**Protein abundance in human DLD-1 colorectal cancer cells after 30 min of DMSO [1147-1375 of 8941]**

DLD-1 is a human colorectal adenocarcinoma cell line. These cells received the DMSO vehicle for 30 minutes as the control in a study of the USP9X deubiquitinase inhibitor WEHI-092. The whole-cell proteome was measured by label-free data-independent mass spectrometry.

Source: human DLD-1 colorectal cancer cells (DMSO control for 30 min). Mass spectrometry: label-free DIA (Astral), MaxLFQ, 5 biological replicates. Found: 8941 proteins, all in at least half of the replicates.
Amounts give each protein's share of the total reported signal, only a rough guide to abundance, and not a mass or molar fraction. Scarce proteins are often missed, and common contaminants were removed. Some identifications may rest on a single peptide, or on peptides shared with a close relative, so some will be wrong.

| gene | protein name | share (%) |
| --- | --- | --- |
| PCYOX1 | Prenylcysteine oxidase 1 | 0.013 |
| RPS27L | Ribosomal protein eS27-like | 0.013 |
| LONP1 | Lon protease homolog, mitochondrial | 0.013 |
| AK3 | GTP:AMP phosphotransferase AK3, mitochondrial | 0.013 |
| COPS3 | COP9 signalosome complex subunit 3 | 0.013 |
| CCAR2 | Cell cycle and apoptosis regulator protein 2 | 0.013 |
| ARPC4 | Actin-related protein 2/3 complex subunit 4 | 0.013 |
| ERLIN2 | Erlin-2 | 0.013 |
| MAPK1 | Mitogen-activated protein kinase 1 | 0.013 |
| H1-0 | Histone H1.0 | 0.013 |
| PYCR2 | Pyrroline-5-carboxylate reductase 2 | 0.013 |
| HACD3 | Very-long-chain (3R)-3-hydroxyacyl-CoA dehydratase 3 | 0.013 |
| XRN2 | 5'-3' exoribonuclease 2 | 0.013 |
| ESD | S-formylglutathione hydrolase | 0.013 |
| DIAPH1 | Protein diaphanous homolog 1 | 0.013 |
| DDX42 | ATP-dependent RNA helicase DDX42 | 0.013 |
| HMGA1 | High mobility group protein HMG-I/HMG-Y | 0.013 |
| HLA-E | HLA class I histocompatibility antigen, alpha chain E | 0.013 |
| ATAD3B | ATPase family AAA domain-containing protein 3B | 0.012 |
| AIMP2 | Aminoacyl tRNA synthase complex-interacting multifunctional protein 2 | 0.012 |
| ATAD3A | ATPase family AAA domain-containing protein 3A | 0.012 |
| DTYMK | Thymidylate kinase | 0.012 |
| MACROH2A2 | Core histone macro-H2A.2 | 0.012 |
| FSCN1 | Fascin | 0.012 |
| RAB18 | Ras-related protein Rab-18 | 0.012 |
| AKR1B1 | Aldo-keto reductase family 1 member B1 | 0.012 |
| DECR1 | 2,4-dienoyl-CoA reductase [(3E)-enoyl-CoA-producing], mitochondrial | 0.012 |
| MAP2K2 | Dual specificity mitogen-activated protein kinase kinase 2 | 0.012 |
| TFG | Protein TFG | 0.012 |
| SCAMP3 | Secretory carrier-associated membrane protein 3 | 0.012 |
| UBXN1 | UBX domain-containing protein 1 | 0.012 |
| GORASP2 | Golgi reassembly-stacking protein 2 | 0.012 |
| HMOX2 | Heme oxygenase 2 | 0.012 |
| FAM3C | Protein FAM3C | 0.012 |
| LIN7C | Protein lin-7 homolog C | 0.012 |
| RANGAP1 | Ran GTPase-activating protein 1 | 0.012 |
| SHMT1 | Serine hydroxymethyltransferase, cytosolic | 0.012 |
| FAM98B | Protein FAM98B | 0.012 |
| UBA5 | Ubiquitin-like modifier-activating enzyme 5 | 0.012 |
| TIMM50 | Mitochondrial import inner membrane translocase subunit TIM50 | 0.012 |
| DLD | Dihydrolipoyl dehydrogenase, mitochondrial | 0.012 |
| PNN | Pinin | 0.012 |
| SNX5 | Sorting nexin-5 | 0.012 |
| SUCLA2 | Succinate--CoA ligase [ADP-forming] subunit beta, mitochondrial | 0.012 |
| MOB1A/MOB1B | MOB kinase activator 1A | 0.012 |
| ICAM1 | Intercellular adhesion molecule 1 | 0.012 |
| TOMM34 | Mitochondrial import receptor subunit TOM34 | 0.012 |
| ADAR | Double-stranded RNA-specific adenosine deaminase | 0.012 |
| NDUFS4 | NADH dehydrogenase [ubiquinone] iron-sulfur protein 4, mitochondrial | 0.012 |
| PAXBP1 | PAX3- and PAX7-binding protein 1 | 0.012 |
| RER1 | Protein RER1 | 0.012 |
| THOP1 | Thimet oligopeptidase | 0.012 |
| SUMF2 | Inactive C-alpha-formylglycine-generating enzyme 2 | 0.012 |
| COX20 | Cytochrome c oxidase assembly protein COX20, mitochondrial | 0.012 |
| IDH3B | Isocitrate dehydrogenase [NAD] subunit beta, mitochondrial | 0.012 |
| LYPLA1 | Acyl-protein thioesterase 1 | 0.012 |
| SCO1 | Protein SCO1 homolog, mitochondrial | 0.012 |
| ILKAP | Integrin-linked kinase-associated serine/threonine phosphatase 2C | 0.012 |
| SNX2 | Sorting nexin-2 | 0.012 |
| CASP3 | Caspase-3 | 0.012 |
| PPME1 | Protein phosphatase methylesterase 1 | 0.012 |
| RALA | Ras-related protein Ral-A | 0.012 |
| APLP2 | Amyloid beta precursor like protein 2 | 0.012 |
| MIX23 | Protein MIX23 | 0.012 |
| RPL36AL | Ribosomal protein eL42-like | 0.012 |
| NUDT21 | Cleavage and polyadenylation specificity factor subunit 5 | 0.012 |
| PPT1 | Palmitoyl-protein thioesterase 1 | 0.012 |
| S100A13 | Protein S100-A13 | 0.012 |
| NIPSNAP1 | Protein NipSnap homolog 1 | 0.012 |
| SNRNP40 | U5 small nuclear ribonucleoprotein 40 kDa protein | 0.012 |
| SHTN1 | Shootin-1 | 0.012 |
| SLC25A10 | Mitochondrial dicarboxylate carrier | 0.012 |
| SLC25A4 | ADP/ATP translocase 1 | 0.012 |
| DLG1 | Disks large homolog 1 | 0.012 |
| NIFK | MKI67 FHA domain-interacting nucleolar phosphoprotein | 0.012 |
| FAM162A | Protein FAM162A | 0.012 |
| PFDN4 | Prefoldin subunit 4 | 0.012 |
| ACO1 | Cytoplasmic aconitate hydratase | 0.012 |
| ALDH7A1 | Alpha-aminoadipic semialdehyde dehydrogenase | 0.012 |
| KYAT3 | Kynurenine--oxoglutarate transaminase 3 | 0.012 |
| KLC1 | Kinesin light chain 1 | 0.012 |
| S100A4 | Protein S100-A4 | 0.012 |
| PPP1CC | Serine/threonine-protein phosphatase PP1-gamma catalytic subunit | 0.012 |
| MGST3 | Glutathione S-transferase 3, mitochondrial | 0.012 |
| ADK | Adenosine kinase | 0.012 |
| NDUFV1 | NADH dehydrogenase [ubiquinone] flavoprotein 1, mitochondrial | 0.012 |
| HSDL2 | Hydroxysteroid dehydrogenase-like protein 2 | 0.012 |
| NSFL1C | NSFL1 cofactor p47 | 0.012 |
| SAFB | Scaffold attachment factor B1 | 0.012 |
| OCLN | Occludin | 0.012 |
| LARS1 | Leucine--tRNA ligase, cytoplasmic | 0.012 |
| SEC24C | Protein transport protein Sec24C | 0.012 |
| KRI1 | Protein KRI1 homolog | 0.011 |
| TFAM | Transcription factor A, mitochondrial | 0.011 |
| TSNAX | Translin-associated protein X | 0.011 |
| PHPT1 | 14 kDa phosphohistidine phosphatase | 0.011 |
| ATP5ME | ATP synthase F(0) complex subunit e, mitochondrial | 0.011 |
| HEXIM1 | Protein HEXIM1 | 0.011 |
| PAIP1 | Polyadenylate-binding protein-interacting protein 1 | 0.011 |
| PNPO | Pyridoxine-5'-phosphate oxidase | 0.011 |
| GMFB | Glia maturation factor beta | 0.011 |
| SMARCA5 | SWI/SNF-related matrix-associated actin-dependent regulator of chromatin subfamily A member 5 | 0.011 |
| SMG8 | Nonsense-mediated mRNA decay factor SMG8 | 0.011 |
| ASPH | Aspartyl/asparaginyl beta-hydroxylase | 0.011 |
| LSM6 | U6 snRNA-associated Sm-like protein LSm6 | 0.011 |
| HEBP1 | Heme-binding protein 1 | 0.011 |
| CD99 | CD99 antigen | 0.011 |
| VPS4B | Vacuolar protein sorting-associated protein 4B | 0.011 |
| NSDHL | Sterol-4-alpha-carboxylate 3-dehydrogenase, decarboxylating | 0.011 |
| TAOK1 | Serine/threonine-protein kinase TAO1 | 0.011 |
| HEXB | Beta-hexosaminidase subunit beta | 0.011 |
| DDX39A | ATP-dependent RNA helicase DDX39A | 0.011 |
| HIBADH | 3-hydroxyisobutyrate dehydrogenase, mitochondrial | 0.011 |
| TXN2 | Thioredoxin, mitochondrial | 0.011 |
| COPS2 | COP9 signalosome complex subunit 2 | 0.011 |
| PGP | Glycerol-3-phosphate phosphatase | 0.011 |
| MVP | Major vault protein | 0.011 |
| PGLS | 6-phosphogluconolactonase | 0.011 |
| BZW2 | eIF5-mimic protein 1 | 0.011 |
| HUWE1 | E3 ubiquitin-protein ligase HUWE1 | 0.011 |
| SELENOI | Ethanolaminephosphotransferase 1 | 0.011 |
| CHMP4A | Charged multivesicular body protein 4a | 0.011 |
| PAFAH1B1 | Platelet-activating factor acetylhydrolase IB subunit beta | 0.011 |
| CUTA | Protein CutA | 0.011 |
| LAMTOR3 | Ragulator complex protein LAMTOR3 | 0.011 |
| ARPC5L | Actin-related protein 2/3 complex subunit 5-like protein | 0.011 |
| RAB2B | Ras-related protein Rab-2B | 0.011 |
| LRPAP1 | Alpha-2-macroglobulin receptor-associated protein | 0.011 |
| SCD | Stearoyl-CoA desaturase | 0.011 |
| MTREX | Exosome RNA helicase MTR4 | 0.011 |
| ETF1 | Eukaryotic peptide chain release factor subunit 1 | 0.011 |
| ATP6V1H | V-type proton ATPase subunit H | 0.011 |
| RAE1 | mRNA export factor RAE1 | 0.011 |
| SAR1B | Small COPII coat GTPase SAR1B | 0.011 |
| WDR12 | Ribosome biogenesis protein WDR12 | 0.011 |
| SLC25A11 | Mitochondrial 2-oxoglutarate/malate carrier protein | 0.011 |
| ATP6V1G1 | V-type proton ATPase subunit G 1 | 0.011 |
| DCTN2 | Dynactin subunit 2 | 0.011 |
| SPINT2 | Kunitz-type protease inhibitor 2 | 0.011 |
| LRRC47 | Leucine-rich repeat-containing protein 47 | 0.011 |
| COASY | Bifunctional coenzyme A synthase | 0.011 |
| CSDE1 | Cold shock domain-containing protein E1 | 0.011 |
| PMM2 | Phosphomannomutase 2 | 0.011 |
| GNAI2 | Guanine nucleotide-binding protein G(i) subunit alpha-2 | 0.011 |
| CHCHD3 | MICOS complex subunit MIC19 | 0.011 |
| PMPCA | Mitochondrial-processing peptidase subunit alpha | 0.011 |
| LARP1 | La-related protein 1 | 0.011 |
| SF3B6 | Splicing factor 3B subunit 6 | 0.011 |
| SLK | STE20-like serine/threonine-protein kinase | 0.011 |
| CPNE1 | Copine-1 | 0.011 |
| TOR1AIP2 | Torsin-1A-interacting protein 2 | 0.011 |
| SNX12 | Sorting nexin-12 | 0.011 |
| ARF6 | ADP-ribosylation factor 6 | 0.011 |
| RRP9 | U3 small nucleolar RNA-interacting protein 2 | 0.011 |
| NOC2L | Nucleolar complex protein 2 homolog | 0.011 |
| MAT2B | Methionine adenosyltransferase 2 subunit beta | 0.011 |
| NDUFAF4 | NADH dehydrogenase [ubiquinone] 1 alpha subcomplex assembly factor 4 | 0.011 |
| AP2B1 | AP-2 complex subunit beta | 0.011 |
| PTRHD1 | Putative peptidyl-tRNA hydrolase PTRHD1 | 0.011 |
| UROD | Uroporphyrinogen decarboxylase | 0.011 |
| NCKAP1 | Nck-associated protein 1 | 0.011 |
| RRS1 | Ribosome biogenesis regulatory protein homolog | 0.011 |
| PPP2R5D | Serine/threonine-protein phosphatase 2A 56 kDa regulatory subunit delta isoform | 0.011 |
| MSI2 | RNA-binding protein Musashi homolog 2 | 0.011 |
| TWF2 | Twinfilin-2 | 0.011 |
| SRP68 | Signal recognition particle subunit SRP68 | 0.011 |
| YTHDF2 | YTH domain-containing family protein 2 | 0.011 |
| SPINT1 | Kunitz-type protease inhibitor 1 | 0.011 |
| GNAI3 | Guanine nucleotide-binding protein G(i) subunit alpha-3 | 0.011 |
| SCAMP1 | Secretory carrier-associated membrane protein 1 | 0.011 |
| ARL1 | ADP-ribosylation factor-like protein 1 | 0.011 |
| AFG2A | ATPase family gene 2 protein homolog A | 0.011 |
| SERPINB6 | Serpin B6 | 0.011 |
| ELOB | Elongin-B | 0.011 |
| DIABLO | Diablo IAP-binding mitochondrial protein | 0.011 |
| STX7 | Syntaxin-7 | 0.011 |
| MESD | LRP chaperone MESD | 0.011 |
| CRKL | Crk-like protein | 0.011 |
| MLEC | Malectin | 0.011 |
| MYDGF | Myeloid-derived growth factor | 0.011 |
| COX5B | Cytochrome c oxidase subunit 5B, mitochondrial | 0.011 |
| NUP93 | Nuclear pore complex protein Nup93 | 0.011 |
| DBNL | Drebrin-like protein | 0.011 |
| VAMP2 | Vesicle-associated membrane protein 2 | 0.011 |
| ABCD3 | ATP-binding cassette sub-family D member 3 | 0.011 |
| SDC1 | Syndecan-1 | 0.01 |
| CYB5A | Cytochrome b5 | 0.01 |
| GPD2 | Glycerol-3-phosphate dehydrogenase, mitochondrial | 0.01 |
| KRAS | GTPase KRas | 0.01 |
| TSPO | Translocator protein | 0.01 |
| RAB6A | Ras-related protein Rab-6A | 0.01 |
| TMOD3 | Tropomodulin-3 | 0.01 |
| AKR7A2 | Aflatoxin B1 aldehyde reductase member 2 | 0.01 |
| SDHB | Succinate dehydrogenase [ubiquinone] iron-sulfur subunit, mitochondrial | 0.01 |
| TMED4 | Transmembrane emp24 domain-containing protein 4 | 0.01 |
| IARS2 | Isoleucine--tRNA ligase, mitochondrial | 0.01 |
| ARHGEF16 | Rho guanine nucleotide exchange factor 16 | 0.01 |
| SRSF11 | Serine/arginine-rich splicing factor 11 | 0.01 |
| APMAP | Adipocyte plasma membrane-associated protein | 0.01 |
| MAP2K1 | Dual specificity mitogen-activated protein kinase kinase 1 | 0.01 |
| RRM2 | Ribonucleoside-diphosphate reductase subunit M2 | 0.01 |
| GOLGA5 | Golgin subfamily A member 5 | 0.01 |
| CHD4 | Chromodomain-helicase-DNA-binding protein 4 | 0.01 |
| TJP1 | Tight junction protein 1 | 0.01 |
| PDCL3 | Phosducin-like protein 3 | 0.01 |
| COPS4 | COP9 signalosome complex subunit 4 | 0.01 |
| ACSL3 | Fatty acid CoA ligase Acsl3 | 0.01 |
| ACAD9 | Complex I assembly factor ACAD9, mitochondrial | 0.01 |
| GNAS | Guanine nucleotide-binding protein G(s) subunit alpha isoforms XLas | 0.01 |
| CYP51A1 | Lanosterol 14-alpha demethylase | 0.01 |
| ARMC6 | Armadillo repeat-containing protein 6 | 0.01 |
| FXR1 | RNA-binding protein FXR1 | 0.01 |
| RAB1B | Ras-related protein Rab-1B | 0.01 |
| PQBP1 | Polyglutamine-binding protein 1 | 0.01 |
| CHMP4B | Charged multivesicular body protein 4b | 0.01 |
| NAT10 | RNA cytidine acetyltransferase | 0.01 |
| ABHD11 | sn-1-specific diacylglycerol lipase ABHD11 | 0.01 |
| TACSTD2 | Tumor-associated calcium signal transducer 2 | 0.01 |
| MOV10 | Helicase MOV-10 | 0.01 |
| COX7C | Cytochrome c oxidase subunit 7C, mitochondrial | 0.01 |
| ABHD10 | Palmitoyl-protein thioesterase ABHD10, mitochondrial | 0.01 |
| HSBP1 | Heat shock factor-binding protein 1 | 0.01 |
| LIMA1 | LIM domain and actin-binding protein 1 | 0.01 |
| MPHOSPH10 | U3 small nucleolar ribonucleoprotein protein MPP10 | 0.01 |
| PPP1R7 | Protein phosphatase 1 regulatory subunit 7 | 0.01 |
| AKAP9 | A-kinase anchor protein 9 | 0.01 |
| DNAJC3 | DnaJ homolog subfamily C member 3 | 0.01 |
| EBNA1BP2 | Probable rRNA-processing protein EBP2 | 0.01 |
| DPEP1 | Dipeptidase 1 | 0.01 |